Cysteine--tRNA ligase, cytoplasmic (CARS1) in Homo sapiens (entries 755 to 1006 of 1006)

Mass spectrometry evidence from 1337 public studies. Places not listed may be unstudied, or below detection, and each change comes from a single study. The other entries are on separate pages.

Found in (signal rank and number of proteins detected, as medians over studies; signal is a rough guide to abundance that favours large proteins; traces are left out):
N/TERT-1 keratinocytes: rank 3600 of 6900 (1 study)
kidney organoids: rank 2800 of 4200 (1 study)
anterior lens capsule: rank 3400 of 5500 (1 study)
OV231 cells: rank 4100 of 7200 (1 study)

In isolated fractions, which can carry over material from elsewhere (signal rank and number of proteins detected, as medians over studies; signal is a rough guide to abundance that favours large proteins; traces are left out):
fibroblasts, cytosol: rank 200 of 6100 (1 study)
fibroblasts, cytosol (Homo sapiens with Murine respirovirus): rank 210 of 5900 (1 study)
iPSC-derived cortical neurons, insoluble fraction: rank 190 of 3200 (1 study)
HNSCC cell lines, culture medium: rank 220 of 3000 (1 study)
MT-2 cells, culture medium (Homo sapiens with human T-lymphotropic virus 1): rank 120 of 830 (1 study)
MDA-MB-231 cells, sheddome supernatant: rank 200 of 2100 (1 study)
MDA-MB-231 cells, culture medium: rank 250 of 2700 (3 studies, 210 to 490)
K562 cells, NP-40-soluble fraction: rank 370 of 5400 (1 study)
PANC-1 cells, culture medium: rank 250 of 2200 (2 studies, 160 to 340)
HBEC34-KT cells, culture medium: rank 430 of 5000 (1 study)
mesenchymal stromal cells, extracellular vesicles: rank 290 of 2200 (1 study)
MDA-MB-468 cells, culture medium: rank 310 of 2400 (1 study)
HEK293T cells, gel filtration complex fractions: rank 290 of 1500 (1 study)
iPSC-derived cardiac fibroblast matrix, decellularized extracellular matrix: rank 560 of 5700 (1 study)
angular gyrus, sarkosyl-insoluble fraction: rank 480 of 4000 (1 study)
KM12L4a cells, culture medium: rank 420 of 2700 (1 study)
Huh7 cells, cytoplasm: rank 620 of 5700 (1 study)
PC-3 cells, extracellular vesicles: rank 510 of 3600 (1 study)
COLO 205 cells, culture medium: rank 400 of 2200 (1 study)
cancer-associated fibroblasts, culture medium: rank 570 of 4100 (1 study)
HT-29 cells, culture medium: rank 420 of 2200 (1 study)
plasma cells, cell surface: rank 550 of 3500 (1 study)
blood plasma, depleted of abundant proteins: rank 440 of 2200 (1 study)
HUVEC, culture medium: rank 520 of 3100 (1 study)
fibroblasts, culture medium: rank 400 of 1700 (1 study)
glioblastoma cells, culture medium: rank 470 of 2300 (2 studies, 460 to 480)
colorectal cancer cell lines, culture medium: rank 630 of 4100 (1 study)
lung cancer cell lines, culture medium: rank 640 of 4100 (1 study)
pancreatic cancer cell lines, cell surface: rank 600 of 3600 (1 study)
SW480 cells, culture medium: rank 610 of 3700 (2 studies, 500 to 710)
HEK293 cells, culture medium: rank 510 of 2500 (1 study)
engineered vascular tissue, soluble extract: rank 920 of 8100 (1 study)
cerebral cortex, synaptoneurosomes: rank 750 of 5400 (1 study)
LS1034 cells, culture medium: rank 770 of 5700 (1 study)
ASC52telo cells, extracellular vesicles: rank 630 of 3700 (1 study)
pancreatic cancer cell lines, culture medium: rank 560 of 2900 (2 studies, 510 to 610)
myotubes, culture medium: rank 530 of 2500 (1 study)
JEG-3 cells, extracellular vesicles (Homo sapiens with Zika virus): rank 440 of 1600 (1 study)
K562 cells, lysosomal insoluble fraction: rank 660 of 3600 (1 study)
KU812 cells, RNA-binding proteome: rank 410 of 1400 (1 study)
MIA PaCa-2 cells, culture medium: rank 570 of 2600 (1 study)
JEG-3 cells, extracellular vesicles: rank 460 of 1600 (1 study)
MDA-MB-231 cells, cytosol: rank 750 of 4200 (1 study)
LNCaP cells, extracellular vesicles: rank 730 of 3800 (1 study)
pancreatic ductal adenocarcinoma cells, secretome: rank 660 of 3100 (1 study)
fibroblasts, organelles (Homo sapiens with Murine respirovirus): rank 970 of 6700 (1 study)
HCT116 cells, cytoplasm: rank 650 of 3000 (2 studies, 510 to 790)
foreskin fibroblasts, cytoplasm: rank 910 of 5900 (1 study)
fibroblasts, organelles: rank 980 of 6700 (1 study)
AMO-1 cells, cell surface: rank 570 of 2200 (1 study)
HEK293 cells, cytosol: rank 720 of 3500 (1 study)
spinal cord, synaptoneurosomes: rank 900 of 5500 (1 study)
HCT116 cells, culture medium: rank 600 of 2400 (2 studies, 470 to 720)
LoVo cells, culture medium: rank 560 of 2100 (1 study)
HT-29 cells, extracellular vesicles: rank 590 of 2300 (1 study)
pancreatic stellate cells, culture medium: rank 560 of 2100 (1 study)
HPDE cells, culture medium: rank 550 of 2000 (1 study)
engineered vascular tissue, ECM-enriched extract (guanidine): rank 1100 of 7800 (1 study)
pancreatic cancer cell lines, nucleus: rank 660 of 2800 (1 study)
iPSC-derived astrocytes, culture medium: rank 700 of 3100 (1 study)
Jurkat cells, extracellular vesicles: rank 800 of 4100 (2 studies, 740 to 870)
MCF-7 cells, extracellular vesicles: rank 570 of 2000 (1 study)
dental pulp stem cells, culture medium: rank 630 of 2300 (1 study)
white matter, extracellular vesicles: rank 780 of 3500 (1 study)
RKO cells, culture medium: rank 620 of 2200 (1 study)
SW480 cells, extracellular vesicles: rank 600 of 2000 (1 study)
stem cells from human exfoliated deciduous teeth, culture medium: rank 630 of 2100 (1 study)
iPSC-derived astrocytes, extracellular vesicles: rank 850 of 3600 (1 study)
MDS-L cells, nucleus: rank 700 of 2400 (1 study)
fetal cortex cerebroids, cellular CHAPS-soluble fraction: rank 780 of 2700 (1 study)
MOLM-14 cells, extracellular vesicles: rank 840 of 2800 (1 study)
iPSC-derived astrocytes, extracellular vesicles (Homo sapiens with JC polyomavirus): rank 970 of 3600 (1 study)
nasal epithelial cells, mucus: rank 1000 of 4000 (1 study)
naive pluripotent stem cells, chromatin: rank 1200 of 5600 (1 study)
HEK293F cells, cytoplasm: rank 1300 of 5700 (1 study)
vascular smooth muscle cells, extracellular vesicles: rank 1100 of 3900 (1 study)
fibroblasts, nucleus (Homo sapiens with Murine respirovirus): rank 1500 of 6600 (1 study)
fibroblasts, nucleus: rank 1500 of 6600 (1 study)
IMR-90 cells, soluble fraction: rank 1500 of 7100 (1 study)
bronchial epithelial cells, mucus: rank 1200 of 4000 (1 study)
glioblastoma cells, mitochondria-associated membranes: rank 1700 of 7500 (1 study)
hippocampus, RIPA buffer extract: rank 1200 of 4200 (1 study)
HEK293 cells, soluble fraction: rank 1300 of 4300 (1 study)
A549 cells, early endosomes (Homo sapiens with Influenza A virus): rank 1800 of 7400 (1 study)
A549 cells, late endosomes (Homo sapiens with Influenza A virus): rank 1800 of 7200 (1 study)
HEK293T cells, microsomes: rank 1800 of 6400 (1 study)

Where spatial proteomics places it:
cytosol: U2OS cells, Flp-In 293 cells, HFFF2 cells, HEK293 cells, SGBS adipocytes, SGBS preadipocytes, HaCaT cells, iPSC-CMs, CFBE41o- cells, A549 cells

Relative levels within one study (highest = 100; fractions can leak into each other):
thyroid cancer cells 100, pleura cancer cell lines 66, haematopoietic and lymphoid cancer cell lines 64, kidney cancer cell lines 61, down to upper aerodigestive tract cancer cell lines 27
HCC1419 cells 100, MDA-MB-157 cells 97, BT-20 cells 92, HCC1143 cells 91, down to MCF7 cells 50
MDA-MB-231 cells 100, HCC2157 cells 62, MDA-MB-468 cells 61, BT-549 cells 57, down to HCC1937 cells 44
hepatic stellate cells 100, liver sinusoidal endothelial cells 59, Kupffer cells 27, hepatocytes 21
foreskin fibroblasts 100, induced pluripotent stem cells 51, embryoid bodies 32
ECRF24 cells 100, A-498 cells 100, Caki-1 cells 65, Caki-2 cells 17, down to ACHN cells 17
A375 cells 100, RPMI-7951 cells 86, G-361 cells 67, SK-MEL-1 cells 60, down to SH-4 cells 41
COR-L24 cells 100, SU.86.86 cells 42, TT cells 31, KYSE-270 cells 17
fractions of trophectoderm stem cells: whole 100, extracellular vesicles 77, nanovesicles 22
Jurkat cells 100, CAL-33 cells 79, SK-N-AS cells 75, HEK293T cells 46
HCT116 cells 100, U2OS cells 91, RPE1 cells 61, HEK293T cells 54
Hep3B cells 100, HLF cells 94, HuH-6 cells 90, HLE cells 80, down to Huh7 cells 45
BLM cells 100, K562 cells 93, SK-MEL-147 cells 72, Jurkat cells 71, down to NCI-H2030 cells 21
PANC-1 cells 100, AsPC-1 cells 43, HPAC cells 42, Panc 10.05 cells 35, down to SW1990 cells 32
Hep3B cells 100, HLF cells 93, Huh-6 cells 90, HLE cells 81, down to Huh7 cells 45
NCI-H23 cells culture medium 100, NCI-H1975 cells culture medium 56, NCI-H1437 cells culture medium 38
GIN28 cells membranes 100, astrocytes membranes 51, GIN8 cells membranes 40, GIN31 cells membranes 28
PANC-1 cells 100, PANC-1 and stellate cell co-culture 96, pancreatic stellate cells 29
A2780 cells 100, NIH:OVCAR-3 cells 93, OVSAHO cells 90, KURAMOCHI cells 50, down to JHOC-5 cells 25
fractions of neural stem cells: cytosol 100, whole 98, nucleus 36

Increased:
PeS-9 (4 µM, 48 h) vs DMSO vehicle [human 22Rv1 prostate cancer cells]: 1.7-fold (n=3)
Crohn's disease affected area vs control [ascending colon biopsies from pediatric patients]: 2.3-fold (n=32)
ulcerative colitis affected area vs control [ascending colon biopsies from pediatric patients]: 1.9-fold (n=30)
SARS-CoV-2 infection (24 h) vs mock [human Calu-3 cells]: 1.4-fold (n=3)
day 70 vs day 0 of differentiation [human cerebral organoids derived from stem cells]: 1.7-fold (n=4)
day 120 vs day 0 of differentiation [human cerebral organoids derived from stem cells]: 1.9-fold (n=4)
48 h after BCR stimulation vs before stimulation [primary chronic lymphocytic leukemia B cells from peripheral blood of patients, cultured ex vivo]: 2.2-fold (n=6)
96 h after BCR stimulation vs before stimulation [primary chronic lymphocytic leukemia B cells from peripheral blood of patients, cultured ex vivo]: 2.5-fold (n=6)
cortical organoids (BrainPhys medium) vs undifferentiated iPSCs [10-week cortical organoids differentiated from human induced pluripotent stem cells vs human induced pluripotent stem cells (UCLiOO017-A-1 line)]: 1.8-fold (n=3)
GC7 vs untreated [human DU145 prostate cancer cells]: 1.5-fold (n=3)
Barrett's esophagus vs normal esophagus [esophageal biopsies from humans]: 1.6-fold (n=5)
5 µM FRB56 vs untreated [patient-derived GNS166 glioma stem cells cultured as adherent neural stem cell cultures]: 1.5-fold (n=4)
auxin-induced UPF1 depletion (24 h) vs DMSO [human HCT116 cells with auxin-inducible degron-tagged UPF1]: 1.7-fold (n=4)
E326K GCase overexpression vs empty vector [human Flp-In T-REx HEK293 cells inducibly expressing V5-FLAG-tagged GCase or empty vector]: 1.6-fold (n=2)
L444P GCase overexpression vs empty vector [human Flp-In T-REx HEK293 cells inducibly expressing V5-FLAG-tagged GCase or empty vector]: 1.6-fold (n=2)
MRPS31 knockout vs wild type [human HEK293 cells]: 2.7-fold (n=4)
hypoxia (1% O2, 1 week) vs normoxia (21% O2) [human HEK293 wild-type cells]: 1.5-fold (n=3)
doxycycline-induced SPG7 E409Q vs uninduced (DMSO) [human HEK cells with inducible His-tagged SPG7]: 1.7-fold (n=5)
day 11 vs day 7 of culture [human hematopoietic stem cells cultured ex vivo]: 1.9-fold (n=4)
PHD2 and GSTP1 double knockout vs control [human HT29 colorectal cancer cells]: 1.7-fold (n=3)
25 µM mitragynine (24 h) vs DMSO vehicle [human HT-29 colorectal adenocarcinoma cells]: 1.7-fold (n=5)
ionizing radiation-induced senescence vs proliferating cells [human hTERT RPE-1 retinal pigment epithelial cells]: 1.5-fold (n=4)
day 7 vs day 0 of differentiation [human imBMEP-A immortalized bone marrow erythroid progenitor cells]: 1.7-fold (n=8)
serum starvation (0.01% FBS, 1 day) vs complete medium [proliferative early-passage human IMR90 lung fibroblasts]: 2-fold (n=3)
hydrogen peroxide (2 h, lysed 24 h later) vs untreated [proliferative early-passage human IMR90 lung fibroblasts]: 1.8-fold (n=3)
day 40 neurons vs undifferentiated iPSCs [human iPSC-derived NGN2-induced glial-free excitatory neurons (igNeurons) differentiated from iPSCs]: 2-fold (n=3)
day 7 of neuronal induction vs undifferentiated iPSCs [human iPSC-derived cells carrying doxycycline-inducible NGN2, cultured feeder-free]: 2.7-fold (n=3)
day 14 of neuronal induction vs undifferentiated iPSCs [human iPSC-derived cells carrying doxycycline-inducible NGN2, cultured feeder-free]: 2.4-fold (n=3)
Crohn's disease vs healthy control [intestinal biopsies (ileum or colon) from newly diagnosed, treatment-naive patients and healthy controls]: 1.6-fold (n=67)
day 28 of neuronal differentiation vs undifferentiated iPSCs [human KOLF2.1J iPSCs differentiated into neurons in culture]: 1.8-fold (n=5)
day 4 of differentiation vs day 0 iPSCs [human Ff-I01 iPSCs differentiated into hepatocyte-like cells in 2D culture]: 1.4-fold (n=2)
ATP6V1E1 knockdown vs non-targeting control [lysosomes isolated by Lyso-IP from human K562 CRISPRi cells (total lysosomal extract)]: 1.5-fold (n=3)
polyomavirus BK nephropathy vs stable graft function control [formalin-fixed paraffin-embedded kidney transplant biopsies from patients]: quantified only in BK nephropathy (n=5, technical repeats)
differentiation day 4 (96 h) vs proliferating myoblasts (day -1) [immortalized human KM155C25 skeletal muscle satellite cells]: 1.5-fold (n=3)
bicalutamide-resistant vs parental [human LNCaP prostate cancer cells grown as 3D organoids in matrix]: 1.5-fold (n=4)
apalutamide-resistant vs parental [human LNCaP prostate cancer cells grown as 3D organoids in matrix]: 1.8-fold (n=4)
classical Hodgkin lymphoma cells vs germinal centre B cells [laser-microdissected cells from FFPE lymph node tissue of a patient with composite lymphoma]: 3.2-fold (n=4, technical repeats)
classical Hodgkin lymphoma cells vs small lymphocytic lymphoma cells [laser-microdissected cells from FFPE lymph node tissue of a patient with composite lymphoma]: 2.6-fold (n=4, technical repeats)
TR-57 (150 nM, 48 h) vs DMSO vehicle [human MDA-MB-231 triple-negative breast cancer cells]: 1.7-fold (n=11)
M2c (M-CSF, then IL-10) vs M1 (GM-CSF, then LPS and IFN-γ) [primary human monocyte-derived macrophages differentiated in vitro from blood CD14+ monocytes]: 3.6-fold (n=4)
radioresistant OE33R vs parental radiosensitive OE33P [human OE33 oesophageal adenocarcinoma cells]: 1.7-fold (n=4)
doxycycline-induced CDS2 knockout vs DMSO vehicle [human OMM2.5 uveal melanoma cells expressing Cas9 with a doxycycline-inducible CDS2 sgRNA]: 1.4-fold (n=3)
compound T (48 h) vs DMSO [human PC3 cells]: 1.9-fold (n=3)
β-boswellic acid (50 µM, 48 h) vs untreated [human PC-3 prostate cancer cells]: 1.5-fold (n=3)
doxycycline-induced EWSR1-FLI1 knockdown vs untreated [human RD-ES Ewing sarcoma cells with doxycycline-inducible EWSR1-FLI1 shRNA]: 1.6-fold (n=3)
differentiation for 10 days vs undifferentiated, wild type [human SH-SY5Y neuroblastoma cells]: 1.7-fold (n=3)
2 days after wounding vs 1 day after wounding [full-thickness skin biopsies from leg wounds of healthy older adults]: 1.3-fold (n=14)
500 nM decitabine vs untreated [human SKOV3-IP1 ovarian cancer cells]: 1.6-fold (n=3)
PRDX6 knockout vs wild type [human SNU475 hepatocarcinoma cells]: 3.8-fold (n=4)
SW620 vs SW480 cells [human SW620 colorectal adenocarcinoma cells vs human SW480 colorectal adenocarcinoma cells]: 1.9-fold (n=3)
TNF plus cycloheximide (24 h) vs before treatment [culture supernatant of human THP-1 cells]: 2.7-fold (n=4)
1 mM glyoxal (48 h) vs untreated [primary human umbilical vein endothelial cells (HUVEC)]: 1.6-fold (n=4)
100 mM ethanol for 48 h vs untreated [human VL-17A cells (HepG2 derivative overexpressing alcohol dehydrogenase and CYP2E1)]: 1.7-fold (n=5)

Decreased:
ARDS vs healthy control [sorted CD14++CD16- classical blood monocytes of adults]: 3.6-fold (n=4)
adipogenic differentiation (14 days) vs undifferentiated [human bone marrow-derived mesenchymal stromal cells expanded in culture]: 3.9-fold (n=5)
BT-549 triple-negative breast cancer cells vs non-tumorigenic MCF-10A cells [human BT-549 breast cancer cells vs human MCF-10A breast epithelial cells]: 1.6-fold (n=9)
60 days of differentiation vs undifferentiated stem cells [human neocortex-derived neuroepithelial stem cell cultures]: 1.5-fold (n=3)
90 days of differentiation vs undifferentiated stem cells [human neocortex-derived neuroepithelial stem cell cultures]: 1.6-fold (n=3)
120 days of differentiation vs undifferentiated stem cells [human neocortex-derived neuroepithelial stem cell cultures]: 2-fold (n=2)
embryoid bodies vs iPSCs [embryoid bodies differentiated from human hi12 iPSCs vs human hi12 induced pluripotent stem cells]: 1.6-fold (n=3)
embryoid body differentiation vs undifferentiated stem cells [embryoid bodies differentiated from human H9 embryonic stem cells vs human H9 embryonic stem cells]: 1.4-fold (n=3)
neoplastic parenchyma vs histologically healthy acinar parenchyma [microdissected parenchymal regions of pancreas from pancreatic ductal adenocarcinoma patients]: 1.7-fold (n=9)
CSC-enriched spheroids in serum-free 3D culture vs adherent parental cells in serum-containing medium [human HCT116 colorectal cancer cells]: 1.7-fold (n=3)
MFN2-FLAG re-expression vs MFN2 knockout [human HEK293 cells]: 1.5-fold (n=5)
chronic heat stress 39 °C for 4 days vs 37 °C, wild type [human HEK293T cells]: 2.2-fold (n=3)
HCMV infection (72 h) vs mock, in wild-type cells [human HFF-1 foreskin fibroblasts]: 1.6-fold (n=4)
narciclasine (24 h) vs DMSO [human HMC3 microglial cells]: 1.6-fold (n=3)
day 4 vs day 0 of neuronal differentiation [H9 human embryonic stem cells differentiating into induced neurons by NGN2 induction]: 1.6-fold (n=2)
day 6 vs day 0 of neuronal differentiation [H9 human embryonic stem cells differentiating into induced neurons by NGN2 induction]: 1.5-fold (n=2)
day 8 vs day 0 of neuronal differentiation [H9 human embryonic stem cells differentiating into induced neurons by NGN2 induction]: 1.4-fold (n=2)
iPSC 201B7 vs parental dermal fibroblasts [human induced pluripotent stem cells 201B7 vs human dermal fibroblasts HDF1388 in culture]: 14-fold (n=3)
day 3 of neuronal differentiation vs undifferentiated iPSCs [human KOLF2.1J iPSCs differentiated into neurons in culture]: 1.7-fold (n=5)
day 3 vs day 0 of doxycycline-induced NGN3 differentiation [human NGN3-inducible iPSC-derived neurons (NGN3m line) differentiated in culture]: 1.7-fold (n=3)
day 5 vs day 0 of doxycycline-induced NGN3 differentiation [human NGN3-inducible iPSC-derived neurons (NGN3m line) differentiated in culture]: 1.6-fold (n=3)
day 7 of differentiation vs day 0 iPSCs [human Ff-I01 iPSCs differentiated into hepatocyte-like cells in 2D culture]: 1.5-fold (n=3)
day 9 of differentiation vs day 0 iPSCs [human Ff-I01 iPSCs differentiated into hepatocyte-like cells in 2D culture]: 1.6-fold (n=3)
day 11 of differentiation vs day 0 iPSCs [human Ff-I01 iPSCs differentiated into hepatocyte-like cells in 2D culture]: 2.6-fold (n=3)
day 13 of differentiation vs day 0 iPSCs [human Ff-I01 iPSCs differentiated into hepatocyte-like cells in 2D culture]: 2.7-fold (n=3)
day 17 of differentiation vs day 0 iPSCs [human Ff-I01 iPSCs differentiated into hepatocyte-like cells in 2D culture]: 2.6-fold (n=2)
co-culture with neural progenitor cells vs spheroids alone [human MCF-7 breast cancer cells FACS-sorted from 3D spheroids]: 1.5-fold (n=4)
radioresistant vs parental (radiosensitive) [human MDA-MB-231 triple-negative breast cancer cells]: 1.5-fold (n=3)
neural progenitor cells vs pluripotent stem cells [neural progenitor cells differentiated from human induced pluripotent stem cells vs human induced pluripotent stem cells]: 2.7-fold (n=6)
day 21 neural stem cells vs day 0 iPSCs [3D neural stem cell spheroids derived from human SBAD2 iPSCs by neural induction vs human SBAD2 induced pluripotent stem cells]: 2.1-fold (n=5)
acinar cell carcinoma vs normal [formalin-fixed paraffin-embedded pancreas tissue from people]: 3.7-fold (n=9)
pancreatoblastoma vs normal [formalin-fixed paraffin-embedded pancreas tissue from people]: 5-fold (n=9)
pancreatic ductal adenocarcinoma vs normal [formalin-fixed paraffin-embedded pancreas tissue from people]: 2.5-fold (n=9)
500 nM brequinar (7 days) vs DMSO [human PaTu-8902 pancreatic cancer cells]: 1.6-fold (n=3)
500 nM brequinar (24 h) vs DMSO [human PaTu-8988T pancreatic cancer cells]: 1.4-fold (n=3)
5 uM brequinar (24 h) vs DMSO [human PaTu-8988T pancreatic cancer cells]: 1.4-fold (n=3)
day 8 vs day 0 of neuronal induction, 3D culture [human ReNcell neural stem cells differentiated into neurons]: 1.4-fold (n=2)
day 18 vs day 0 of neuronal induction, 3D culture [human ReNcell neural stem cells differentiated into neurons]: 1.5-fold (n=2)
EZH2 inhibitor vs DMSO [human SU-DHL-6 diffuse large B cell lymphoma cells]: 3.2-fold (n=4)
2% DMSO vs N2B27 medium without DMSO [human naive pluripotent stem cells differentiated in 2D culture toward trophectoderm]: 1.5-fold

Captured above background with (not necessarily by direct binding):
RNA1.2 sense probe vs antisense probe [lncRNA RAP-MS pull-downs from human foreskin fibroblasts lytically infected with HCMV Toledo]: quantified only in RNA1.2 sense (n=2)
anti-Protrudin immunoprecipitation vs no-antibody control [immunoprecipitates from DSP-crosslinked human HCT116 cells]: 2.3-fold (n=3)
with hydroxylamine vs without hydroxylamine [acyl-biotin exchange pull-downs from human HEK293T cells]: 6.9-fold (n=2)
VPS72 antibody IP vs GFP antibody IP [native mononucleosome chromatin immunoprecipitates from human HEK293T cells]: quantified only in VPS72 IP (n=2)
DDR1 pY484 phosphopeptide pull-down vs blocked beads [pull-downs from a mixed lysate of human Jurkat, MCF-7, MV4-11 and SK-N-BE2 cells]: 2.7-fold (n=14, technical repeats)
673A-MA probe pull-down vs DMSO no-probe control [streptavidin pull-downs from human cells with doxycycline-induced NRAS Q61R expression after 14 days of senescence induction]: 7.2-fold (n=4)
Cav-1 pull-down vs IgG isotype control pull-down [anti-Cav-1 pull-downs from human XG-21 myeloma cells vs anti-IgG isotype control pull-downs from human XG-21 myeloma cells]: quantified only in Cav-1 IP (n=5)

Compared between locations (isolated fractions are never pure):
primary adipocytes vs stromal vascular fraction [Homo sapiens]: 1.6-fold higher (n=7)
density fraction 4 (endo-lysosomal-enriched EVs) vs fraction 1 (plasma membrane-enriched EVs) [extracellular vesicles isolated by density gradient from postmortem brain tissue of individuals with Alzheimer's disease]: 1.5-fold lower (n=8)
density fraction 8 vs fraction 1 [extracellular vesicles isolated by density gradient from postmortem brain tissue of individuals with Alzheimer's disease]: 2.3-fold lower (n=5)
cancer-associated fibroblasts vs cancer cell lines [Homo sapiens]: 2.2-fold higher (n=3)
nucleus vs cytosol, resting cells [Homo sapiens CD4+ T cells]: 5.6-fold lower (n=3)
membrane/organelle fraction vs cytosol, resting cells [Homo sapiens CD4+ T cells]: 3.6-fold lower (n=3)
isolated cerebral vessels vs bulk cortical tissue [cortical brain tissue of healthy adult humans]: 4-fold lower (n=4)
exomeres vs extracellular vesicle pellet, 2D culture [conditioned medium of human DiFi colorectal cancer cells]: 18-fold higher (n=3)
supermeres vs extracellular vesicle pellet, 2D culture [conditioned medium of human DiFi colorectal cancer cells]: 19-fold higher (n=3)
exomeres vs extracellular vesicle pellet, 3D culture [conditioned medium of human DiFi colorectal cancer cells]: 3.5-fold higher (n=3)
fibroblastic foci vs IPF alveoli [laser-capture microdissected formalin-fixed lung tissue from humans]: 4-fold higher (n=12)
fibroblasts vs iPSCs [Homo sapiens]: 2-fold higher (n=3)
nuclear vs cytoplasmic fraction, mock-infected [Homo sapiens foreskin fibroblasts]: 5.3-fold lower (n=3)
HCT116 vs HCT15 cells, both with BSA vehicle [Homo sapiens]: 1.9-fold higher (n=6)
nuclear fraction vs cytoplasmic fraction [Homo sapiens HEK293F cells]: 4-fold lower (n=4)
microsomes vs cell lysate [human HEK293T cells expressing cleavable epitope-tagged REEP5]: 1.4-fold lower (n=3)
microsomes vs cell lysate [human HEK293T cells expressing cleavable epitope-tagged SEC61b]: 1.6-fold lower (n=3)
hepatic stellate cells vs hepatocytes [Homo sapiens]: 5-fold higher (n=3)
HLE cells vs PH5CH hepatocytes [Homo sapiens]: 1.6-fold higher (n=3)
hiPS cells vs HEK293 cells, both carrying inducible KRAB-dCas9 [Homo sapiens]: 3-fold higher (n=3)
KURAMOCHI vs OVSAHO cells [Homo sapiens]: 1.8-fold lower (n=6)
KURAMOCHI vs NIHOVCAR3 cells [Homo sapiens]: 1.8-fold lower (n=6)
liver sinusoidal endothelial cells vs hepatocytes [Homo sapiens]: 2.8-fold higher (n=3)
MoVes vs small EVs [extracellular vesicles from human MDA-MB-231 breast cancer cells]: 1.7-fold higher (n=3)
extracellular vesicle fraction vs soluble factor fraction [serum-free conditioned medium of human MRC5 lung fibroblasts]: 5-fold lower (n=5)
nucleus vs whole cell input [human neural stem cells]: 2.5-fold lower (n=4)
nucleus vs cytosol [human neural stem cells]: 2.8-fold lower (n=4)
hSYN1::dTomato+ neurons vs SOX2::EGFP+ progenitors at day 40 [Homo sapiens]: 1.4-fold higher (n=3)
hSYN1::dTomato+ neurons vs SOX2::EGFP+ progenitors at day 60 [Homo sapiens]: 1.3-fold higher (n=3)
islets vs exocrine tissue, non-pregnant [Homo sapiens]: 2.1-fold lower (n=6)
PC3 vs 22RV1 cells, both vehicle controls in full medium [Homo sapiens]: 2-fold higher (n=2)
fibroblast-like synoviocytes vs mesenchymal stromal cells [Homo sapiens]: 1.7-fold lower (n=5)
extruded nanovesicles vs whole cell lysate [Homo sapiens trophectoderm stem cells]: 5-fold lower (n=5)

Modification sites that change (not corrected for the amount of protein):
S19 phosphorylation (P49589): Prostetin (250 nM, 1 h) vs DMSO, both stimulated with bFGF [human D425 medulloblastoma cells]: 1.3-fold lower (n=3)
S305 phosphorylation (P49589): okadaic acid vs untreated [human retinal pigment epithelial cells]: 3.3-fold higher (n=3)
S307 phosphorylation (P49589): HBSS starvation (1 h) vs fed DMEM [human A549 cells]: 1.7-fold higher (n=6)
S307 phosphorylation (P49589): MRTX1257 (24 h) vs DMSO [human MIA PaCa-2 pancreatic cancer cells]: 1.4-fold higher (n=4)
S307 phosphorylation (P49589): 4 days vs 0 min of differentiation [human pluripotent stem cells differentiating into cerebral organoids]: 1.5-fold higher (n=4)
S307 phosphorylation (P49589): 8 days vs 0 min of differentiation [human pluripotent stem cells differentiating into cerebral organoids]: 1.8-fold higher (n=4)
S307 phosphorylation (P49589): MRTX1257 (24 h) vs DMSO [human SW837 colorectal cancer cells]: 1.9-fold higher (n=4)
S34 phosphorylation (P49589): DYRK1B-SFB overexpression (doxycycline, 36 h) vs DYRK1B control line [human RPE1 epithelial cells]: 1.5-fold higher (n=2)